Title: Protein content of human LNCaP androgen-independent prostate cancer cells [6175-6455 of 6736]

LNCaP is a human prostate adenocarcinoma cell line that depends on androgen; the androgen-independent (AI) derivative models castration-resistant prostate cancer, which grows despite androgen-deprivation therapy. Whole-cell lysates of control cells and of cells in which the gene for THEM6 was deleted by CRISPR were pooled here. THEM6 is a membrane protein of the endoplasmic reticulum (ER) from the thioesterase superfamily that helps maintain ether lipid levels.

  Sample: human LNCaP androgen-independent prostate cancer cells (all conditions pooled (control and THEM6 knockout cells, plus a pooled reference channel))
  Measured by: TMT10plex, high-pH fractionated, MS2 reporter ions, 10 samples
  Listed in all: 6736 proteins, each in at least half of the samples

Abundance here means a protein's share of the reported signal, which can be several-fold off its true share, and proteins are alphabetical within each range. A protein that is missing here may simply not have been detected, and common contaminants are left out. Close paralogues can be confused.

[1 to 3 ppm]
symbol,accession,protein name
AAGAB,Q6PD74,Alpha- and gamma-adaptin-binding protein p34
AAR2,Q9Y312,Protein AAR2 homolog
ABHD4,Q8TB40,(Lyso)-N-acylphosphatidylethanolamine lipase
ABL2,P42684,Tyrosine-protein kinase ABL2
ABLIM1,O14639,Actin-binding LIM protein 1
ADGRG1,Q9Y653,Adhesion G-protein coupled receptor G1
ADSS1,Q8N142,Adenylosuccinate synthetase isozyme 1
AGGF1,Q8N302,Angiogenic factor with G patch and FHA domains 1
AGPAT2,O15120,1-acyl-sn-glycerol-3-phosphate acyltransferase beta
AKAP11,Q9UKA4,A-kinase anchor protein 11
ALG11,Q2TAA5,"GDP-Man:Man(3)GlcNAc(2)-PP-Dol alpha-1,2-mannosyltransferase"
ALKBH1,Q13686,Nucleic acid dioxygenase ALKBH1
APBB1,O00213,Amyloid beta precursor protein binding family B member 1
ASAP3,Q8TDY4,"Arf-GAP with SH3 domain, ANK repeat and PH domain-containing protein 3"
ATAD1,Q8NBU5,Outer mitochondrial transmembrane helix translocase
ATAD2B,Q9ULI0,ATPase family AAA domain-containing protein 2B
ATF6,P18850,Cyclic AMP-dependent transcription factor ATF-6 alpha
ATP13A2,Q9NQ11,Polyamine-transporting ATPase 13A2
ATP9B,O43861,Probable phospholipid-transporting ATPase IIB
ATRN,O75882,Attractin
B4GALT7,Q9UBV7,"Beta-1,4-galactosyltransferase 7"
BICD1,Q96G01,Protein bicaudal D homolog 1
BICRA,Q9NZM4,BRD4-interacting chromatin-remodeling complex-associated protein
BIN3,Q9NQY0,Bridging integrator 3
BMAL1,O00327,Basic helix-loop-helix ARNT-like protein 1
BNIP3L,O60238,BCL2/adenovirus E1B 19 kDa protein-interacting protein 3-like
BOD1,Q96IK1,Biorientation of chromosomes in cell division protein 1
BRWD1,Q9NSI6,Bromodomain and WD repeat-containing protein 1
C11orf52,Q96A22,Uncharacterized protein C11orf52
C1GALT1C1,Q96EU7,C1GALT1-specific chaperone 1
CA8,P35219,Carbonic anhydrase-related protein
CACUL1,Q86Y37,CDK2-associated and cullin domain-containing protein 1
CALCOCO1,Q9P1Z2,Calcium-binding and coiled-coil domain-containing protein 1
CAMK1,Q14012,Calcium/calmodulin-dependent protein kinase type 1
CAPRIN2,Q6IMN6,Caprin-2
CCDC97,Q96F63,Coiled-coil domain-containing protein 97
CDK10,Q15131,Cyclin-dependent kinase 10
CENPI,Q92674,Centromere protein I
CERS2,Q96G23,Ceramide synthase 2
CHCHD1,Q96BP2,Small ribosomal subunit protein mS37
CHPF,Q8IZ52,Chondroitin sulfate synthase 2
CHUK,O15111,Inhibitor of nuclear factor kappa-B kinase subunit alpha
CHURC1,Q8WUH1,Protein Churchill
CLN6,Q9NWW5,Ceroid-lipofuscinosis neuronal protein 6
COG5,Q9UP83,Conserved oligomeric Golgi complex subunit 5
COL6A2,P12110,Collagen alpha-2(VI) chain
CORO2A,Q92828,Coronin-2A
COX17,Q14061,Cytochrome c oxidase copper chaperone
CPNE2,Q96FN4,Copine-2
CRLF3,Q8IUI8,Cytokine receptor-like factor 3
CRY1/CRY2,Q16526,Cryptochrome-1
CSNK1G1,Q9HCP0,Casein kinase I isoform gamma-1
CSPG5,O95196,Chondroitin sulfate proteoglycan 5
CTC1,Q2NKJ3,CST complex subunit CTC1
CUL9,Q8IWT3,Cullin-9
DCAF5,Q96JK2,DDB1- and CUL4-associated factor 5
DCBLD1,Q8N8Z6,"Discoidin, CUB and LCCL domain-containing protein 1"
DENND4B,O75064,DENN domain-containing protein 4B
DHDDS,Q86SQ9,Dehydrodolichyl diphosphate synthase complex subunit DHDDS
DHTKD1,Q96HY7,2-oxoadipate dehydrogenase complex component E1
DHX34,Q14147,Probable ATP-dependent RNA helicase DHX34
DMTN,Q08495,Dematin
DMXL2,Q8TDJ6,DmX-like protein 2
DNAAF2,Q9NVR5,Protein kintoun
DQX1,Q8TE96,ATP-dependent RNA helicase homolog DQX1
DUSP11,O75319,RNA/RNP complex-1-interacting phosphatase
DUSP9,Q99956,Dual specificity protein phosphatase 9
EDRF1,Q3B7T1,Erythroid differentiation-related factor 1
ENKD1,Q9H0I2,Enkurin domain-containing protein 1
EPC2,Q52LR7,Enhancer of polycomb homolog 2
EPHA1,P21709,Ephrin type-A receptor 1
EPS8L1,Q8TE68,Epidermal growth factor receptor kinase substrate 8-like protein 1
FANCG,O15287,Fanconi anemia group G protein
FANCL,Q9NW38,E3 ubiquitin-protein ligase FANCL
FASTK,Q14296,Fas-activated serine/threonine kinase
FASTKD3,Q14CZ7,"FAST kinase domain-containing protein 3, mitochondrial"
FBRSL1,Q9HCM7,Fibrosin-1-like protein
FBXL6,Q8N531,F-box/LRR-repeat protein 6
FBXL8,Q96CD0,F-box/LRR-repeat protein 8
FBXO30,Q8TB52,F-box only protein 30
FBXO38,Q6PIJ6,F-box only protein 38
FBXO7,Q9Y3I1,F-box only protein 7
FBXW5,Q969U6,F-box/WD repeat-containing protein 5
FHDC1,Q9C0D6,FH2 domain-containing protein 1
FNIP1,Q8TF40,Folliculin-interacting protein 1
FUT11,Q495W5,GDP-fucose protein O-fucosyltransferase 4
FUT8,Q9BYC5,"Alpha-(1,6)-fucosyltransferase"
GABPB2,Q8TAK5,GA-binding protein subunit beta-2
GARRE1,O15063,Granule associated Rac and RHOG effector protein 1
GBA2,Q9HCG7,Non-lysosomal glucosylceramidase
GOSR2,O14653,Golgi SNAP receptor complex member 2
GPD1,P21695,"Glycerol-3-phosphate dehydrogenase [NAD(+)], cytoplasmic"
HECTD4,Q9Y4D8,Probable E3 ubiquitin-protein ligase HECTD4
HELZ2,Q9BYK8,3'-5' exoribonuclease HELZ2
HGFAC,Q04756,Hepatocyte growth factor activator serine protease
HGSNAT,Q68CP4,Heparan-alpha-glucosaminide N-acetyltransferase
HIVEP1,P15822,Zinc finger protein 40
HOXA13/HOXC13,P31271,Homeobox protein Hox-A13
HSPBAP1,Q96EW2,HSPB1-associated protein 1
ICE1,Q9Y2F5,Little elongation complex subunit 1
IFT122,Q9HBG6,Intraflagellar transport protein 122 homolog
IFT140,Q96RY7,Intraflagellar transport protein 140 homolog
IFT43,Q96FT9,Intraflagellar transport protein 43 homolog
INO80C,Q6PI98,INO80 complex subunit C
INPP5K,Q9BT40,Inositol polyphosphate 5-phosphatase K
INSR,P06213,Insulin receptor
INTS15,Q96N11,Integrator complex subunit 15
IQSEC2,Q5JU85,IQ motif and SEC7 domain-containing protein 2
ITGA5,P08648,Integrin alpha-5
ITPRIP,Q8IWB1,"Inositol 1,4,5-trisphosphate receptor-interacting protein"
JAG2,Q9Y219,Protein jagged-2
JMJD1C,Q15652,Probable JmjC domain-containing histone demethylation protein 2C
JMY,Q8N9B5,Junction-mediating and -regulatory protein
JUN,P05412,Transcription factor Jun
KBTBD7,Q8WVZ9,Kelch repeat and BTB domain-containing protein 7
KIAA1958,Q8N8K9,Uncharacterized protein KIAA1958
KRIT1,O00522,Krev interaction trapped protein 1
LCOR,Q96JN0,Ligand-dependent corepressor
LGALS8,O00214,Galectin-8
LPCAT4,Q643R3,Lysophospholipid acyltransferase LPCAT4
LPXN,O60711,Leupaxin
LRRC8D,Q7L1W4,Volume-regulated anion channel subunit LRRC8D
LYSMD1,Q96S90,LysM and putative peptidoglycan-binding domain-containing protein 1
MAP1A,P78559,Microtubule-associated protein 1A
MAPK10,P53779,Mitogen-activated protein kinase 10
MAST2,Q6P0Q8,Microtubule-associated serine/threonine-protein kinase 2
MATN2,O00339,Matrilin-2
MCRS1,Q96EZ8,Microspherule protein 1
MEIS2/MEIS1,O14770,Homeobox protein Meis2
METAP1D,Q6UB28,"Methionine aminopeptidase 1D, mitochondrial"
MFGE8,Q08431,Lactadherin
MFSD6,Q6ZSS7,Major facilitator superfamily domain-containing protein 6
MGRN1,O60291,E3 ubiquitin-protein ligase MGRN1
MLH3,Q9UHC1,DNA mismatch repair protein Mlh3
MMS22L,Q6ZRQ5,Protein MMS22-like
MNAT1,P51948,CDK-activating kinase assembly factor MAT1
MPDU1,O75352,Mannose-P-dolichol utilization defect 1 protein
MPDZ,O75970,Multiple PDZ domain protein
MPZL2,O60487,Myelin protein zero-like protein 2
MTO1,Q9Y2Z2,"5-taurinomethyluridine-[tRNA] synthase subunit MTO1, mitochondrial"
MXRA7,P84157,Matrix-remodeling-associated protein 7
MYRIP,Q8NFW9,Rab effector MyRIP
NDN,Q99608,Necdin
NEDD4L,Q96PU5,E3 ubiquitin-protein ligase NEDD4-like
NFKBIL1,Q9UBC1,NF-kappa-B inhibitor-like protein 1
NOTCH3,Q9UM47,Neurogenic locus notch homolog protein 3
NRDE2,Q9H7Z3,Nuclear exosome regulator NRDE2
NRP1,O14786,Neuropilin-1
NSMAF,Q92636,Protein FAN
NUBP2,Q9Y5Y2,Cytosolic Fe-S cluster assembly factor NUBP2
NUDT14,O95848,Uridine diphosphate glucose pyrophosphatase NUDT14
NUDT18,Q6ZVK8,8-oxo-dGDP phosphatase NUDT18
NUS1,Q96E22,Dehydrodolichyl diphosphate synthase complex subunit NUS1
OIP5,O43482,Protein Mis18-beta
ORC6,Q9Y5N6,Origin recognition complex subunit 6
OSBP2,Q969R2,Oxysterol-binding protein 2
PAFAH2,Q99487,"Platelet-activating factor acetylhydrolase 2, cytoplasmic"
PAN3,Q58A45,PAN2-PAN3 deadenylation complex subunit PAN3
PANK2,Q9BZ23,"Pantothenate kinase 2, mitochondrial"
PCDH19,Q8TAB3,Protocadherin-19
PCDHAC2/PCDHA10/PCDHA1/…,Q9Y5I4,Protocadherin alpha-C2
PCMTD1,Q96MG8,Protein-L-isoaspartate O-methyltransferase domain-containing protein 1
PDZRN3,Q9UPQ7,E3 ubiquitin-protein ligase PDZRN3
PGS1,Q32NB8,"CDP-diacylglycerol--glycerol-3-phosphate 3-phosphatidyltransferase, mitochondrial"
PHACTR4,Q8IZ21,Phosphatase and actin regulator 4
PHLDB3,Q6NSJ2,Pleckstrin homology-like domain family B member 3
PIAS4,Q8N2W9,E3 SUMO-protein ligase PIAS4
PIK3C2B,O00750,Phosphatidylinositol 4-phosphate 3-kinase C2 domain-containing subunit beta
PITX1/PITX2,P78337,Pituitary homeobox 1
PKMYT1,Q99640,Membrane-associated tyrosine- and threonine-specific cdc2-inhibitory kinase
PLA2G15,Q8NCC3,Lysosomal phospholipase A and acyltransferase
PLEKHA3,Q9HB20,Pleckstrin homology domain-containing family A member 3
PLEKHM2,Q8IWE5,Pleckstrin homology domain-containing family M member 2
PLXDC2,Q6UX71,Plexin domain-containing protein 2
POFUT2,Q9Y2G5,GDP-fucose protein O-fucosyltransferase 2
POLM,Q9NP87,DNA-directed DNA/RNA polymerase mu
PPM1L,Q5SGD2,Protein phosphatase 1L
PPP1R11,O60927,E3 ubiquitin-protein ligase PPP1R11
PRDM2,Q13029,PR domain zinc finger protein 2
PYROXD1,Q8WU10,Pyridine nucleotide-disulfide oxidoreductase domain-containing protein 1
QSER1,Q2KHR3,Glutamine and serine-rich protein 1
RAB11FIP4/RAB11FIP3,Q86YS3,Rab11 family-interacting protein 4
RAB3IL1,Q8TBN0,Guanine nucleotide exchange factor for Rab-3A
RAB40C,Q96S21,Ras-related protein Rab-40C
RAC3,P60763,Ras-related C3 botulinum toxin substrate 3
RAP1GAP2,Q684P5,Rap1 GTPase-activating protein 2
RASAL2,Q9UJF2,Ras GTPase-activating protein nGAP
RECQL4,O94761,ATP-dependent DNA helicase Q4
RLIM,Q9NVW2,E3 ubiquitin-protein ligase RLIM
RNF126,Q9BV68,E3 ubiquitin-protein ligase RNF126
RNF6,Q9Y252,E3 ubiquitin-protein ligase RNF6
RRN3,Q9NYV6,RNA polymerase I-specific transcription initiation factor RRN3
RTN4RL1,Q86UN2,Reticulon-4 receptor-like 1
RWDD2B,P57060,RWD domain-containing protein 2B
S100A9,P06702,Protein S100-A9
SAC3D1,A6NKF1,SAC3 domain-containing protein 1
SASH1,O94885,SAM and SH3 domain-containing protein 1
SBF2,Q86WG5,Myotubularin-related protein 13
SCYL3,Q8IZE3,Protein-associating with the carboxyl-terminal domain of ezrin
SDR16C5,Q8N3Y7,Epidermal retinol dehydrogenase 2
SELENOK,Q9Y6D0,Selenoprotein K
SESTD1,Q86VW0,SEC14 domain and spectrin repeat-containing protein 1
SEZ6L2,Q6UXD5,Seizure 6-like protein 2
SGK3,Q96BR1,Serine/threonine-protein kinase Sgk3
SIRT6,Q8N6T7,NAD-dependent protein deacylase sirtuin-6
SKP2,Q13309,S-phase kinase-associated protein 2
SLC20A2,Q08357,Sodium-dependent phosphate transporter 2
SLC26A2,P50443,Sulfate transporter
SLC35E2B,P0CK96,Solute carrier family 35 member E2B
SLC35F2,Q8IXU6,Solute carrier family 35 member F2
SLC38A2,Q96QD8,Sodium-coupled neutral amino acid symporter 2
SLC9A2,Q9UBY0,Sodium/hydrogen exchanger 2
SMG9,Q9H0W8,Nonsense-mediated mRNA decay factor SMG9
SMIM26,A0A096LP01,Small integral membrane protein 26
SMPD2,O60906,Sphingomyelin phosphodiesterase 2
SMURF2/SMURF1,Q9HAU4,E3 ubiquitin-protein ligase SMURF2
SOS1,Q07889,Son of sevenless homolog 1
SPATA13,Q96N96,Spermatogenesis-associated protein 13
SPG11,Q96JI7,Spatacsin
SPG21,Q9NZD8,Maspardin
SPOUT1,Q5T280,28S rRNA (uridine-N(3))-methyltransferase
SRF,P11831,Serum response factor
STARD7,Q9NQZ5,"StAR-related lipid transfer protein 7, mitochondrial"
STIL,Q15468,SCL-interrupting locus protein
STIM2,Q9P246,Stromal interaction molecule 2
STK35,Q8TDR2,Serine/threonine-protein kinase 35
STYX,Q8WUJ0,Serine/threonine/tyrosine-interacting protein
SUMF1,Q8NBK3,Formylglycine-generating enzyme
SUPT7L,O94864,STAGA complex 65 subunit gamma
SVIL,O95425,Supervillin
TADA1,Q96BN2,Transcriptional adapter 1
TADA2A,O75478,Transcriptional adapter 2-alpha
TAF1C,Q15572,TATA box-binding protein-associated factor RNA polymerase I subunit C
TARS3,A2RTX5,"Threonine--tRNA ligase 2, cytoplasmic"
TBC1D25,Q3MII6,TBC1 domain family member 25
TEP1,Q99973,Telomerase protein component 1
THUMPD2,Q9BTF0,U6 snRNA (guanine-N(2))-methyltransferase THUMPD2
TIMM10B,Q9Y5J6,Mitochondrial import inner membrane translocase subunit Tim10 B
TLL2,Q9Y6L7,Tolloid-like protein 2
TMCO6,Q96DC7,Transmembrane and coiled-coil domain-containing protein 6
TMEM126B,Q8IUX1,"Complex I assembly factor TMEM126B, mitochondrial"
TMEM168,Q9H0V1,Transmembrane protein 168
TMEM59,Q9BXS4,Transmembrane protein 59
TMEM94,Q12767,Transmembrane protein 94
TNS2,Q63HR2,Tensin-2
TOB1,P50616,Protein Tob1
TRAPPC6B,Q86SZ2,Trafficking protein particle complex subunit 6B
TRUB2,O95900,"Pseudouridylate synthase TRUB2, mitochondrial"
TTK,P33981,Dual specificity protein kinase TTK
TUBA1C,Q9BQE3,Tubulin alpha-1C chain
TUBB4A,P04350,Tubulin beta-4A chain
TXNRD3,Q86VQ6,Thioredoxin reductase 3
UBE2F,Q969M7,NEDD8-conjugating enzyme UBE2F
UBXN8,O00124,UBX domain-containing protein 8
UGGT2,Q9NYU1,UDP-glucose:glycoprotein glucosyltransferase 2
UGT2B11,O75310,UDP-glucuronosyltransferase 2B11
UQCC1,Q9NVA1,Ubiquinol-cytochrome c reductase complex assembly factor 1
USP25,Q9UHP3,Ubiquitin carboxyl-terminal hydrolase 25
VWA5A,O00534,von Willebrand factor A domain-containing protein 5A
WDR47,O94967,WD repeat-containing protein 47
WRN,Q14191,Bifunctional 3'-5' exonuclease/ATP-dependent helicase WRN
XDH,P47989,Xanthine dehydrogenase/oxidase
XPR1,Q9UBH6,Solute carrier family 53 member 1
YAE1,Q9NRH1,Protein YAE1 homolog
ZCCHC10,Q8TBK6,Zinc finger CCHC domain-containing protein 10
ZCCHC4,Q9H5U6,rRNA N(6)-adenosine-methyltransferase ZCCHC4
ZCCHC9,Q8N567,Zinc finger CCHC domain-containing protein 9
ZFP64,Q9NTW7,Zinc finger protein 64
ZFYVE21,Q9BQ24,Zinc finger FYVE domain-containing protein 21
ZGPAT,Q8N5A5,Zinc finger CCCH-type with G patch domain-containing protein
ZNF106,Q9H2Y7,Zinc finger protein 106
ZNF205,O95201,Transcriptional repressor RHIT
ZNF557,Q8N988,Zinc finger protein 557
ZNF609,O15014,Zinc finger protein 609
ZNF628,Q5EBL2,Zinc finger protein 628
ZNF71,Q9NQZ8,Endothelial zinc finger protein induced by tumor necrosis factor alpha
ZNF776,Q68DI1,Zinc finger protein 776
ZNF777,Q9ULD5,Zinc finger protein 777
ZNF92/ZNF506,Q03936,Zinc finger protein 92
ZNRF2,Q8NHG8,E3 ubiquitin-protein ligase ZNRF2
ZRANB3,Q5FWF4,DNA annealing helicase and endonuclease ZRANB3